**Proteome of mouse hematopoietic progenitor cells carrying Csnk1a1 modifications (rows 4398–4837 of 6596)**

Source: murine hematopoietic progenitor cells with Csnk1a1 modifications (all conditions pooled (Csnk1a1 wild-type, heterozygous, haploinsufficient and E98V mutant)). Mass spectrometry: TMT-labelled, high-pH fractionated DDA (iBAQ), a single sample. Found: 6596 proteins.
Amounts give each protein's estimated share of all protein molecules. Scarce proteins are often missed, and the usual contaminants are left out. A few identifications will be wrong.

Vps13a: 5.5 ppm; Xpnpep3: 5.5 ppm; Nsd2: 5.5 ppm; Entpd5: 5.5 ppm; Ubl7: 5.5 ppm; Nisch: 5.5 ppm; Yipf6: 5.5 ppm; Ireb2: 5.5 ppm; Sorcs2: 5.4 ppm; Marchf5: 5.4 ppm; Mbd4: 5.4 ppm; Snap47: 5.4 ppm; Urb1: 5.4 ppm; Ncoa4: 5.4 ppm; Anapc10: 5.4 ppm; Golgb1: 5.4 ppm; Limk2: 5.4 ppm; Eapp: 5.4 ppm; Brd1: 5.4 ppm; Hsdl2: 5.4 ppm; Med14: 5.4 ppm; Arb2a: 5.4 ppm.
Polr1a: 5.4 ppm; Tmlhe: 5.4 ppm; Arid3a: 5.4 ppm; Zmym4: 5.3 ppm; Smpd2: 5.3 ppm; Ep400: 5.3 ppm; Stambp: 5.3 ppm; Uxt: 5.3 ppm; Sirt1: 5.3 ppm; Slc39a6: 5.3 ppm; Fanci: 5.3 ppm; Arl2bp: 5.3 ppm; Sirpa: 5.3 ppm; Hacl1: 5.3 ppm; Chchd6: 5.3 ppm; Znf654: 5.3 ppm; Rbm38/Rbm24: 5.3 ppm; Trim16: 5.3 ppm; Znhit6: 5.3 ppm; Snx17: 5.3 ppm; Gphn: 5.3 ppm; Chek2: 5.3 ppm.
Mlst8: 5.3 ppm; Zfp617: 5.3 ppm; Ppp4r1: 5.3 ppm; Mier1: 5.3 ppm; Hspbap1: 5.2 ppm; Wars2: 5.2 ppm; Edem2: 5.2 ppm; Tigar: 5.2 ppm; Mark4: 5.2 ppm; Stxbp3: 5.2 ppm; Dhx35: 5.2 ppm; Ntaq1: 5.2 ppm; Smim8: 5.2 ppm; Rab12: 5.2 ppm; Strip1: 5.2 ppm; Pias4: 5.2 ppm; Tgs1: 5.2 ppm; Tmem222: 5.2 ppm; Wdr76: 5.2 ppm; Cep85l: 5.2 ppm; Alpk1: 5.2 ppm; Sirt2: 5.2 ppm.
Nufip1: 5.2 ppm; Med23: 5.1 ppm; Zfyve19: 5.1 ppm; Atf2: 5.1 ppm; Dnaaf5: 5.1 ppm; Bptf: 5.1 ppm; Myb: 5.1 ppm; Sidt2: 5.1 ppm; Sh2d5: 5.1 ppm; Tssc4: 5.1 ppm; Nmi: 5.1 ppm; Cd180: 5.1 ppm; Tmppe: 5.1 ppm; Gtf2h2: 5.1 ppm; Tsr2: 5.1 ppm; Ctla2a: 5.1 ppm; Adgre1: 5.1 ppm; Osbpl2: 5.1 ppm; Unc45a: 5.1 ppm; Sccpdh: 5.1 ppm; Coq8b: 5.1 ppm; Proser1: 5.1 ppm.
Haus6: 5.1 ppm; Dennd4b: 5.1 ppm; Vps50: 5.1 ppm; Cyth2: 5 ppm; Yipf3: 5 ppm; Itsn2: 5 ppm; TMEM229B: 5 ppm; Gcc2: 5 ppm; Tm7sf3: 5 ppm; Man2c1: 5 ppm; Sec24d: 5 ppm; Map4k5: 5 ppm; Cand2: 5 ppm; Camlg: 5 ppm; Micu2: 5 ppm; Pank2: 5 ppm; L3mbtl2: 5 ppm; Naa20: 5 ppm; Galc: 5 ppm; Dhx40: 5 ppm; Mrs2: 5 ppm; Kiaa0319l: 5 ppm.
Tyw1: 5 ppm; Chst12: 5 ppm; Sfswap: 5 ppm; Zfand6: 5 ppm; Telo2: 5 ppm; Rangrf: 5 ppm; Trim65: 5 ppm; Cog6: 5 ppm; Acss2: 5 ppm; Znf771: 4.9 ppm; Hmmr: 4.9 ppm; Gbp9: 4.9 ppm; Hus1: 4.9 ppm; Slc12a6: 4.9 ppm; Mgat5: 4.9 ppm; Kif20b: 4.9 ppm; Riok2: 4.9 ppm; Arfgap3: 4.9 ppm; Mcm3ap: 4.9 ppm; Mcl1: 4.9 ppm; Plin2: 4.9 ppm; Rce1: 4.9 ppm.
Q8BN57 (Protein C3orf33 homolog): 4.9 ppm; Tns1: 4.9 ppm; Slc39a11: 4.9 ppm; Gmnn: 4.9 ppm; Rad18: 4.9 ppm; Heatr6: 4.9 ppm; Pex6: 4.9 ppm; Rdh12: 4.9 ppm; Itgb5: 4.9 ppm; Rabggta: 4.9 ppm; Aifm2: 4.9 ppm; Casp2: 4.9 ppm; Knop1: 4.8 ppm; Polr1e: 4.8 ppm; Mfsd5: 4.8 ppm; Clcn3: 4.8 ppm; Ddx55: 4.8 ppm; Cdkal1: 4.8 ppm; Ints15: 4.8 ppm; Rad54l2: 4.8 ppm; Wdr89: 4.8 ppm; Aptx: 4.8 ppm.
Vps45: 4.8 ppm; Arhgap10: 4.8 ppm; E9QMW4 (Uncharacterized protein C16orf96 homolog): 4.8 ppm; Acp6: 4.8 ppm; Gfer: 4.8 ppm; Rnf213: 4.8 ppm; Washc4: 4.8 ppm; Papolg: 4.8 ppm; Xrn1: 4.8 ppm; Q8K039 (Uncharacterized protein KIAA1143 homolog): 4.8 ppm; Slc25a46: 4.8 ppm; Pex1: 4.8 ppm; Taf5l: 4.8 ppm; Usp24: 4.8 ppm; Pxk: 4.8 ppm; Gfi1: 4.8 ppm; Atg4b: 4.8 ppm; Dido1: 4.8 ppm; Klc2: 4.8 ppm; Tent4b: 4.7 ppm; Taok2: 4.7 ppm; Scnm1: 4.7 ppm.
Ccdc61: 4.7 ppm; Tex2: 4.7 ppm; Thtpa: 4.7 ppm; Mfsd1: 4.7 ppm; Ccdc167: 4.7 ppm; Wdr91: 4.7 ppm; Glmn: 4.7 ppm; Stx16: 4.7 ppm; Klhl6: 4.7 ppm; Fryl: 4.7 ppm; Senp1: 4.7 ppm; Sphk2: 4.7 ppm; Nfkb2: 4.7 ppm; Eef1akmt2: 4.7 ppm; Polr2m: 4.7 ppm; Zfp62: 4.7 ppm; Chkb: 4.7 ppm; Tp53bp1: 4.7 ppm; Tfdp1: 4.7 ppm; Aurka: 4.7 ppm; Clk2: 4.7 ppm; Smg6: 4.7 ppm.
B4galt5: 4.7 ppm; Alg1: 4.6 ppm; Mrm1: 4.6 ppm; Zc3h13: 4.6 ppm; Tfb2m: 4.6 ppm; Dctd: 4.6 ppm; Il2rg: 4.6 ppm; Lrrc57: 4.6 ppm; Rprd2: 4.6 ppm; Mospd2: 4.6 ppm; Polr1h: 4.6 ppm; Dgkg: 4.6 ppm; Cep97: 4.6 ppm; Tmem259: 4.6 ppm; Ammecr1l: 4.6 ppm; Lrch3: 4.6 ppm; Rex1bd: 4.6 ppm; Kif22: 4.6 ppm; Rbm43: 4.6 ppm; Ascc1: 4.6 ppm; Patz1: 4.6 ppm; Uevld: 4.6 ppm.
Reep5: 4.6 ppm; Men1: 4.6 ppm; Rbsn: 4.6 ppm; Acot11: 4.6 ppm; Snrnp27: 4.5 ppm; Arl10: 4.5 ppm; Hgsnat: 4.5 ppm; Smg9: 4.5 ppm; Washc3: 4.5 ppm; Ptpmt1: 4.5 ppm; Rbck1: 4.5 ppm; Commd5: 4.5 ppm; Plk1: 4.5 ppm; Fam76a: 4.5 ppm; Ecd: 4.5 ppm; Isoc2b: 4.5 ppm; Rint1: 4.5 ppm; Tbc1d22a: 4.5 ppm; Kmt5c: 4.5 ppm; Lima1: 4.5 ppm; Gtpbp8: 4.5 ppm; Zcchc9: 4.5 ppm.
Sharpin: 4.5 ppm; Crat: 4.5 ppm; Phip: 4.5 ppm; Smad2: 4.5 ppm; Cit: 4.5 ppm; Pir: 4.5 ppm; Gbe1: 4.5 ppm; Dnttip1: 4.5 ppm; Unk: 4.5 ppm; Ccdc97: 4.5 ppm; Znf608: 4.5 ppm; Twnk: 4.4 ppm; Desi1: 4.4 ppm; Dvl2: 4.4 ppm; Rxrb: 4.4 ppm; Ube4a: 4.4 ppm; Rabepk: 4.4 ppm; Skap2: 4.4 ppm; Abcd2: 4.4 ppm; Ccdc117: 4.4 ppm; Tut7: 4.4 ppm; Trim56: 4.4 ppm.
Ccny: 4.4 ppm; Ttf2: 4.4 ppm; Washc5: 4.4 ppm; Map4k4: 4.4 ppm; Znf335: 4.4 ppm; Dnajc25: 4.4 ppm; Mov10: 4.4 ppm; Ttyh2: 4.4 ppm; Pik3r6: 4.4 ppm; Dyrk1a: 4.3 ppm; Tbcc: 4.3 ppm; Crot: 4.3 ppm; Dpp7: 4.3 ppm; Ripor1: 4.3 ppm; Itgav: 4.3 ppm; Tal1: 4.3 ppm; Gmeb2: 4.3 ppm; Chd9: 4.3 ppm; Kcmf1: 4.3 ppm; Zc3h10: 4.3 ppm; Grn: 4.3 ppm; Dna2: 4.3 ppm.
Sipa1l1: 4.3 ppm; Terf1: 4.3 ppm; Eif2ak4: 4.3 ppm; Ammecr1: 4.3 ppm; Phc2: 4.3 ppm; Ercc4: 4.3 ppm; Dgat1: 4.3 ppm; Rbm15b: 4.3 ppm; Ap3m1/Ap3m2: 4.2 ppm; Ipo8: 4.2 ppm; Srgap2: 4.2 ppm; Gdap2: 4.2 ppm; Limk1: 4.2 ppm; Nck2: 4.2 ppm; Gngt2: 4.2 ppm; Dhrsx: 4.2 ppm; Itga5: 4.2 ppm; Lcp2: 4.2 ppm; Osbpl3: 4.2 ppm; Ubp1: 4.2 ppm; Ankrd52: 4.2 ppm; Yeats4: 4.2 ppm.
Mettl9: 4.2 ppm; Specc1l: 4.2 ppm; Bod1l: 4.2 ppm; Nfic: 4.2 ppm; Cog8: 4.2 ppm; Tcf3: 4.2 ppm; Rpp38: 4.1 ppm; Ascc2: 4.1 ppm; Pdpk1: 4.1 ppm; Asap1: 4.1 ppm; Cenpq: 4.1 ppm; Zng1: 4.1 ppm; Rdh14: 4.1 ppm; Poc1a: 4.1 ppm; Dhrs3: 4.1 ppm; Tstd3: 4.1 ppm; Spart: 4.1 ppm; Wiz: 4.1 ppm; Fnbp4: 4.1 ppm; Nbn: 4.1 ppm; Vps51: 4.1 ppm; Akirin2: 4.1 ppm.
Vhl: 4.1 ppm; Dcaf1: 4.1 ppm; Rabep1: 4.1 ppm; Daxx: 4.1 ppm; Polrmt: 4.1 ppm; Fbxo6: 4.1 ppm; Setd1a: 4.1 ppm; Actr8: 4.1 ppm; Dnajc21: 4.1 ppm; Hip1: 4.1 ppm; Hectd1: 4.1 ppm; Mvb12b: 4.1 ppm; Zfp748: 4.1 ppm; Stat2: 4.1 ppm; Gga2: 4.1 ppm; Lclat1: 4.1 ppm; Pdzd8: 4 ppm; Aar2: 4 ppm; Casc3: 4 ppm; Osbpl9: 4 ppm; Acp2: 4 ppm; Arih2: 4 ppm.
Herpud1: 4 ppm; Tprkb: 4 ppm; Rab37: 4 ppm; Upf2: 4 ppm; Prmt6: 4 ppm; Pdlim5: 4 ppm; Fbrs: 4 ppm; Alg10b: 4 ppm; Plekha3: 4 ppm; Parp3: 4 ppm; Washc2: 4 ppm; Crebbp: 4 ppm; Med1: 4 ppm; Baz2a: 4 ppm; Calcoco1: 4 ppm; Chuk: 4 ppm; Rmnd5a: 4 ppm; Vps53: 4 ppm; Pan2: 4 ppm; Cdc37l1: 4 ppm; Dcp2: 4 ppm; Cd2ap: 4 ppm.
Ints9: 4 ppm; Tcf25: 4 ppm; Chchd1: 4 ppm; Exoc6: 4 ppm; Ceacam1: 4 ppm; Erbin: 3.9 ppm; Tmem38b: 3.9 ppm; Rreb1: 3.9 ppm; Mad2l1bp: 3.9 ppm; Cep170: 3.9 ppm; Znf414: 3.9 ppm; Odf2: 3.9 ppm; Ints14: 3.9 ppm; Lamc1: 3.9 ppm; Crocc: 3.9 ppm; Tmub1: 3.9 ppm; Dffb: 3.9 ppm; Pfkfb4: 3.9 ppm; Maea: 3.9 ppm; Adck1: 3.9 ppm; Casp8ap2: 3.9 ppm; Arid4b: 3.9 ppm.
Tdp1: 3.9 ppm; Cdkn2a: 3.8 ppm; Dmac2l: 3.8 ppm; Znf687: 3.8 ppm; Arl6: 3.8 ppm; Mfsd14a: 3.8 ppm; Pias1: 3.8 ppm; Neu1: 3.8 ppm; Pafah2: 3.8 ppm; Lin37: 3.8 ppm; Nudt14: 3.8 ppm; Angel2: 3.8 ppm; Lemd3: 3.8 ppm; Itgb7: 3.8 ppm; Utrn: 3.8 ppm; Inppl1: 3.8 ppm; Luzp1: 3.8 ppm; Zzef1: 3.8 ppm; Mbp: 3.8 ppm; Slc15a4: 3.8 ppm; Cog1: 3.8 ppm; Taf6: 3.8 ppm.
Pc: 3.8 ppm; Mtmr9: 3.8 ppm; Fdx2: 3.8 ppm; Mettl17: 3.8 ppm; Tmem219: 3.8 ppm; Lgalsl: 3.8 ppm; Akap9: 3.8 ppm; Cenpp: 3.7 ppm; Rbm33: 3.7 ppm; Gcsh: 3.7 ppm; Myo10: 3.7 ppm; Rbfa: 3.7 ppm; Banp: 3.7 ppm; Ncdn: 3.7 ppm; Rps6ka4: 3.7 ppm; Myc: 3.7 ppm; Slc9a8: 3.7 ppm; Wdr44: 3.7 ppm; Fhod1: 3.7 ppm; Nfix: 3.7 ppm; Arl5a/Arl5b: 3.7 ppm; Rrp8: 3.7 ppm.